# Homo sapiens Proteasome subunit alpha type-1 (PSMA1) (entries 1 to 254 of 1271)

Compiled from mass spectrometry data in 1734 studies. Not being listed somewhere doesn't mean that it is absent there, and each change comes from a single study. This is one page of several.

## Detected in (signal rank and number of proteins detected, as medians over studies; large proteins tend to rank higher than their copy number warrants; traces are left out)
- head and neck squamous cell carcinoma tumor | rank 72 of 9200 (1 study)
- choroid plexus organoids | rank 95 of 6300 (1 study)
- melanoma | rank 100 of 7300 (3 studies, 77 to 180)
- oral squamous cell carcinoma | rank 85 of 4600 (1 study)
- prostate cancer organoids | rank 110 of 7100 (1 study)
- QBI-293 cells | rank 120 of 7000 (1 study)
- SW1463 cells | rank 140 of 8600 (1 study)
- KM12SM cells | rank 140 of 6700 (1 study)
- colon goblet cells | rank 140 of 6800 (1 study)
- transplanted colon organoids | rank 130 of 4700 (1 study)
- MD55A3 cells | rank 170 of 7700 (1 study)
- pelvis bone marrow | rank 140 of 5500 (1 study)
- induced hepatocytes | rank 150 of 5900 (1 study)
- vertebra bone marrow | rank 150 of 5400 (1 study)
- stratum corneum | rank 120 of 3500 (1 study)
- limbal epithelial stem cells | rank 130 of 4100 (1 study)
- telencephalic organoids | rank 170 of 5900 (1 study)
- skin tumor | rank 180 of 6500 (1 study)
- KM12C cells | rank 190 of 6800 (1 study)
- Ewing sarcoma cells | rank 200 of 7300 (1 study)
- skull bone marrow | rank 160 of 4300 (1 study)
- H1299 cells | rank 210 of 7300 (3 studies, 130 to 370)
- neural stem cells | rank 220 of 8400 (2 studies, 190 to 250)
- Flp-In T-REx 293 cells | rank 220 of 8300 (1 study)
- rectal cancer | rank 160 of 4000 (1 study)
- SCC61 cells | rank 140 of 3300 (1 study)
- lymphoma cell lines | rank 240 of 9100 (1 study)
- CD4+ CAR-T cells | rank 180 of 5100 (1 study)
- intervertebral disc (Homo sapiens with Mycobacterium tuberculosis) | rank 96 of 1400 (1 study)
- articular chondrocytes | rank 220 of 7200 (1 study)
- VL-17A cells | rank 200 of 6100 (1 study)
- CHME3 cells | rank 160 of 3800 (1 study)
- T cells | rank 160 of 3700 (7 studies, 110 to 340)
- LS174T cells | rank 190 of 4700 (2 studies, 180 to 200)
- SaOS-2 cells | rank 230 of 7000 (1 study)
- gastric tumor tissue | rank 110 of 1500 (1 study)
- kidney endothelial cells | rank 260 of 8500 (1 study)
- brain endothelial cells | rank 260 of 8500 (1 study)
- LS180 cells | rank 300 of 11000 (1 study)
- gastric tumor tissue immune cells | rank 120 of 1600 (1 study)
- H4 cells | rank 210 of 5100 (1 study)
- lung endothelial cells | rank 270 of 8500 (1 study)
- gastric tumor stroma | rank 110 of 1500 (1 study)
- Merkel cell carcinoma xenograft tumor (Homo sapiens with Mus musculus) | rank 300 of 11000 (1 study)
- LP-1 cells | rank 260 of 8100 (1 study)
- SK-MEL-2 cells | rank 240 of 6600 (1 study)
- MFM223 and MDA-MB-231 cells | rank 250 of 6900 (1 study)
- mobilized peripheral blood CD34+ cells | rank 270 of 8300 (1 study)
- liver endothelial cells | rank 280 of 8400 (1 study)
- T2 cells | rank 210 of 4700 (1 study)
- OECM-1 cells | rank 250 of 6700 (1 study)
- cardiac endothelial cells | rank 280 of 8400 (1 study)
- blood outgrowth endothelial cells | rank 280 of 8300 (1 study)
- trophectoderm-like cells | rank 290 of 8600 (1 study)
- SNU-423 cells | rank 260 of 6600 (1 study)
- BLM cells | rank 280 of 7700 (1 study)
- A431 cells | rank 250 of 6200 (4 studies, 230 to 310)
- pheochromocytoma cells | rank 190 of 3600 (1 study)
- HaCaT cells (Homo sapiens with Human alphaherpesvirus 1) | rank 240 of 5800 (1 study)
- patient-derived glioblastoma cells | rank 210 of 4100 (1 study)
- cultured cancer cells | rank 300 of 8300 (1 study)
- SW48 cells | rank 190 of 3400 (1 study)
- B cells | rank 180 of 2900 (3 studies, 75 to 700)
- leukemic stem/progenitor cells | rank 290 of 7800 (1 study)
- SW1990 cells | rank 280 of 7000 (1 study)
- pancreatic duct-like organoids | rank 240 of 5200 (2 studies, 230 to 250)
- cholangiocytes | rank 290 of 7500 (1 study)
- 143B cells | rank 220 of 4500 (1 study)
- MDA-MB-415 cells | rank 210 of 4000 (1 study)
- MEG-01 cells | rank 290 of 7300 (2 studies, 280 to 290)
- pelvis | rank 250 of 5400 (1 study)
- H1792 cells | rank 180 of 2900 (1 study)
- WM239A cells | rank 290 of 7200 (1 study)
- HMy2.C1R cells | rank 300 of 7700 (1 study)
- EGI-1 cells | rank 260 of 5800 (1 study)
- NB1 cells | rank 320 of 8300 (2 studies, 240 to 400)
- Jurkat cells | rank 250 of 5000 (20 studies, middle half 210 to 320)
- WM-266-4 cells | rank 170 of 2500 (1 study)
- LPS141 cells | rank 290 of 6600 (1 study)
- MOLT-4 cells | rank 260 of 5600 (2 studies, 220 to 300)
- VCaP cells | rank 280 of 6300 (2 studies, 250 to 310)
- JSQ-3 cells | rank 200 of 3300 (1 study)
- HT-29 cells | rank 300 of 7100 (6 studies, 200 to 1100)
- OPM-2 cells | rank 320 of 8100 (1 study)
- A375R cells | rank 270 of 5600 (1 study)
- bronchial epithelial cells (Homo sapiens with Severe acute respiratory syndrome-related coronavirus) | rank 260 of 5400 (1 study)
- bronchial epithelial cells (Homo sapiens with Severe acute respiratory syndrome coronavirus 2) | rank 260 of 5400 (1 study)
- A549 cells (Homo sapiens with Influenza A virus) | rank 300 of 7100 (4 studies, 240 to 690)
- NT2 cells | rank 280 of 6100 (2 studies, 220 to 340)
- iPSC-derived midbrain dopaminergic neurons | rank 300 of 6800 (2 studies, 170 to 430)
- pancreatic neuroendocrine neoplasm | rank 300 of 7000 (1 study)
- OVCAR-8 cells | rank 280 of 6000 (3 studies, 240 to 510)
- LNCaP AI cells | rank 300 of 6700 (1 study)
- aortic endothelial cells | rank 290 of 6100 (2 studies, 270 to 300)
- 92-1 cells | rank 200 of 2900 (1 study)
- SK-MEL-147 cells | rank 330 of 8000 (1 study)
- JHOC-5 cells | rank 300 of 6900 (2 studies, 290 to 320)
- KG-1a cells | rank 280 of 6000 (1 study)
- medulloblastoma tumor | rank 340 of 8300 (1 study)
- EA.hy926 cells | rank 330 of 7900 (2 studies, 200 to 460)
- Hep3B2.1-7 cells | rank 300 of 6600 (1 study)
- pancreatic ductal adenocarcinoma xenograft (Homo sapiens with Mus musculus) | rank 200 of 2800 (1 study)
- SQ20B cells | rank 210 of 3200 (1 study)
- KBM-7 cells | rank 320 of 7500 (1 study)
- Huh7 cells (Homo sapiens with SARS coronavirus) | rank 300 of 6500 (1 study)
- OKF6/TERT1 cells | rank 240 of 4100 (1 study)
- imBMEP-A cells | rank 220 of 3500 (1 study)
- ovarian tumor | rank 320 of 7300 (3 studies, 270 to 490)
- ES-2 cells | rank 260 of 4800 (1 study)
- LM3 cells | rank 280 of 5300 (1 study)
- CD4+ T cells | rank 270 of 5200 (4 studies, 210 to 960)
- A2780 cells | rank 300 of 6100 (4 studies, 180 to 400)
- IGROV1 cells | rank 280 of 5200 (1 study)
- tumor pericytes | rank 290 of 5600 (1 study)
- RD cells | rank 340 of 7700 (2 studies)
- hTERT RPE-1 cells | rank 330 of 7100 (3 studies, 320 to 1300)
- OCI-AML2 cells | rank 280 of 5200 (2 studies, 160 to 400)
- neurons | rank 300 of 5800 (1 study)
- SKOV3-IP1 cells | rank 310 of 6300 (1 study)
- CD34+ hematopoietic stem/progenitor cells | rank 330 of 7000 (1 study)
- SD-1 cells | rank 300 of 5700 (1 study)
- stem cell-derived cerebral organoids | rank 290 of 5600 (1 study)
- 1321N1 cells | rank 410 of 11000 (1 study)
- HEK293 Flp-In cells | rank 360 of 8400 (1 study)
- SW480 cells | rank 320 of 6500 (9 studies, middle half 220 to 350)
- T-ALL cells | rank 270 of 4800 (2 studies, 240 to 310)
- PL-21 cells | rank 300 of 5700 (1 study)
- HEK293T cells (Homo sapiens with Human immunodeficiency virus 1) | rank 110 of 800 (1 study)
- organotypic epidermis | rank 320 of 6700 (1 study)
- THP-1 cells (Homo sapiens with Semliki Forest virus) | rank 280 of 4900 (1 study)
- induced neurons | rank 300 of 5900 (5 studies, 250 to 540)
- CHLA-266 cells | rank 210 of 2700 (1 study)
- THP-1 macrophages (Homo sapiens with Vaccinia virus) | rank 340 of 7200 (1 study)
- PANC-1 and stellate cell co-culture | rank 190 of 2200 (1 study)
- NCI-H292 cells | rank 180 of 2000 (1 study)
- double-positive cells | rank 310 of 5800 (1 study)
- MIA PaCa-2 cells | rank 290 of 5100 (13 studies, middle half 280 to 480)
- cultured breast cell line | rank 340 of 6900 (1 study)
- 293T cells (Homo sapiens with Severe acute respiratory syndrome coronavirus 2) | rank 360 of 7600 (1 study)
- NCI-H2030 cells | rank 310 of 5600 (2 studies, 260 to 360)
- SK-OV-3 cells | rank 240 of 3400 (6 studies, 160 to 640)
- DU145 cells | rank 320 of 6200 (2 studies, 200 to 450)
- PSN1 cells | rank 390 of 8900 (1 study)
- K562 cells | rank 320 of 5900 (24 studies, middle half 240 to 440)
- neural progenitor cells | rank 310 of 5700 (5 studies, 240 to 950)
- MV4-11 cells | rank 330 of 6300 (6 studies, 140 to 490)
- NIH:OVCAR-3 cells | rank 290 of 4900 (1 study)
- K029A cells | rank 340 of 6600 (1 study)
- A375 cells | rank 310 of 5600 (16 studies, middle half 280 to 380)
- DLD-1 cells | rank 260 of 3800 (9 studies, middle half 210 to 260)
- N/TERT keratinocytes | rank 280 of 4700 (1 study)
- hematopoietic stem cells | rank 250 of 3500 (1 study)
- pancreatic β-like cell spheroids | rank 200 of 2400 (1 study)
- intervertebral disc | rank 160 of 1400 (1 study)
- maternal-fetal contact region | rank 150 of 1200 (1 study)
- MUTZ-3 cells | rank 270 of 4200 (1 study)
- LGG275 astrocytoma cells | rank 310 of 5300 (1 study)
- U-87 MG cells | rank 360 of 7400 (3 studies, 330 to 400)
- Ramos cells | rank 280 of 4500 (5 studies, 63 to 320)
- PL45 cells | rank 210 of 2500 (1 study)
- HCC1937 cells | rank 270 of 4100 (1 study)
- SIG-M5 cells | rank 320 of 5800 (1 study)
- vertebra | rank 320 of 5700 (1 study)
- JeKo-1 cells | rank 320 of 5500 (1 study)
- LM2 cells | rank 370 of 7400 (1 study)
- PNT1A cells | rank 320 of 5300 (1 study)
- bone marrow stromal cells | rank 230 of 2800 (2 studies, 220 to 250)
- Mono-Mac-6 cells | rank 340 of 6000 (1 study)
- DAOY cells | rank 340 of 5900 (2 studies, 270 to 400)
- A549 cells (Homo sapiens with Influenza B virus) | rank 320 of 5300 (1 study)
- CD8+ T cells | rank 210 of 2400 (4 studies, 120 to 360)
- dermal lymphatic endothelial cells | rank 300 of 4600 (1 study)
- OE33 cells | rank 300 of 4600 (2 studies, 220 to 380)
- GAMG cells | rank 370 of 7000 (2 studies, 290 to 440)
- HEL cells | rank 330 of 5500 (1 study)
- endothelial colony forming cells | rank 400 of 8300 (1 study)
- lentoid bodies | rank 410 of 8700 (1 study)
- U-937 cells | rank 310 of 4900 (7 studies, 220 to 510)
- T-REx-293 cells | rank 370 of 7100 (2 studies, 360 to 380)
- medulloblastoma | rank 390 of 7700 (2 studies, 320 to 460)
- pancreatic stellate cells | rank 230 of 2600 (2 studies, 180 to 280)
- SiHa cells (Homo sapiens with Human papillomavirus type 16) | rank 280 of 3900 (1 study)
- OCI-AML5 cells | rank 340 of 5900 (1 study)
- HepG2 cells | rank 350 of 6000 (20 studies, middle half 290 to 440)
- HUVEC | rank 350 of 6000 (7 studies, 230 to 1000)
- SUIT-2 cells | rank 220 of 2300 (2 studies, 190 to 240)
- triple-negative breast cancer cells | rank 220 of 2300 (1 study)
- skin organoid epidermis | rank 380 of 7100 (1 study)
- keratinocytes | rank 290 of 4100 (6 studies, 160 to 540)
- gingival epithelial cells | rank 150 of 1100 (1 study)
- HPAF-II cells | rank 240 of 2700 (3 studies, 88 to 330)
- H441 cells | rank 400 of 7600 (3 studies, 380 to 510)
- bone marrow | rank 280 of 3800 (2 studies, 190 to 370)
- memory T cells | rank 340 of 5500 (1 study)
- SK-MEL-28 cells | rank 380 of 7000 (2 studies, 320 to 440)
- A549 cells | rank 360 of 6200 (33 studies, middle half 270 to 440)
- iPSC-derived myoblasts | rank 340 of 5700 (1 study)
- A549 cells (Homo sapiens with Human adenovirus C serotype 5) | rank 340 of 5600 (1 study)
- LN-229 cells | rank 240 of 2900 (1 study)
- CD8+ CAR-T cells | rank 370 of 6400 (1 study)
- EOL-1 cells | rank 350 of 5900 (1 study)
- dermal fibroblasts | rank 340 of 5300 (10 studies, middle half 310 to 370)
- adrenal gland | rank 360 of 6300 (3 studies, 350 to 1200)
- macrophages | rank 280 of 3600 (2 studies, 240 to 310)
- HD-MB03 cells | rank 300 of 4300 (2 studies, 260 to 350)
- A431/CCKBR cells | rank 270 of 3500 (1 study)
- ChiPS4 cells | rank 290 of 3900 (1 study)
- BEAS-2B cells | rank 230 of 2500 (3 studies, 180 to 240)
- Ewing sarcoma xenograft tumors (Homo sapiens with Mus musculus) | rank 350 of 5600 (1 study)
- H226 cells | rank 260 of 3100 (1 study)
- HPNE cells | rank 330 of 4900 (1 study)
- synovial membrane | rank 390 of 7000 (1 study)
- KMS-34 cells | rank 320 of 4700 (1 study)
- HEK293T cells | rank 320 of 4700 (50 studies, middle half 280 to 520)
- BJ-5ta cells | rank 370 of 6400 (1 study)
- OVSAHO cells | rank 330 of 5000 (1 study)
- ALL-SIL cells | rank 270 of 3300 (1 study)
- endometrial organoids | rank 150 of 1100 (1 study)
- Calu-3 cells (Homo sapiens with Severe acute respiratory syndrome coronavirus 2) | rank 400 of 7400 (4 studies, 300 to 610)
- Capan-2 cells | rank 230 of 2400 (3 studies, 220 to 320)
- mammary xenograft tumor (Homo sapiens with Mus musculus) | rank 420 of 8100 (1 study)
- stem cell-derived cardiomyocyte aggregates | rank 300 of 4000 (1 study)
- HSB-2 cells | rank 270 of 3300 (1 study)
- bone marrow stromal stem cells | rank 290 of 3700 (1 study)
- RKO cells | rank 340 of 5200 (9 studies, middle half 290 to 470)
- microglia | rank 400 of 7200 (1 study)
- intermediate monocytes | rank 300 of 4100 (1 study)
- HK-2 cells (Homo sapiens with Severe acute respiratory syndrome coronavirus 2) | rank 310 of 4300 (1 study)
- Caki-2 cells | rank 220 of 2100 (2 studies, 180 to 250)
- HCT-15 cells | rank 360 of 5900 (2 studies, 180 to 550)
- PC-3 cells | rank 360 of 5800 (10 studies, middle half 170 to 430)
- induced pluripotent stem cells | rank 400 of 7000 (20 studies, middle half 330 to 490)
- chronic lymphocytic leukemia cells | rank 300 of 3800 (3 studies, 170 to 310)
- reticulocytes | rank 160 of 1200 (1 study)
- blood | rank 150 of 950 (3 studies, 100 to 180)
- P12-ICHIKAWA cells | rank 280 of 3300 (1 study)
- 293T cells | rank 350 of 5400 (2 studies, 330 to 370)
- bronchial epithelial cells | rank 290 of 3700 (3 studies, 270 to 860)
- HPDE cells | rank 240 of 2500 (1 study)
- small airway | rank 250 of 2600 (1 study)
- UPMD2 cells | rank 270 of 3200 (1 study)
- naive T cells | rank 360 of 5400 (1 study)
- H460 cells | rank 330 of 4800 (2 studies, 210 to 450)
- MelJuSo cells | rank 340 of 5000 (2 studies, 330 to 360)
- NCI-H1975 cells | rank 360 of 5500 (2 studies, 310 to 410)
- midbrain organoids | rank 320 of 4400 (2 studies, 300 to 340)
- HFF-1 cells | rank 330 of 4700 (4 studies, 200 to 470)
- AC16 cells | rank 390 of 6500 (2 studies, 350 to 430)
- H4 neuroglioma cells | rank 290 of 3500 (1 study)
- KURAMOCHI cells | rank 350 of 5100 (1 study)
- mature monocyte-derived dendritic cells | rank 300 of 3800 (1 study)
- prostate cancer cells | rank 410 of 7100 (3 studies, 260 to 1200)
- U1 cells (Homo sapiens with Human immunodeficiency virus 1) | rank 390 of 6400 (1 study)
- cerebral organoids | rank 360 of 5400 (9 studies, middle half 210 to 440)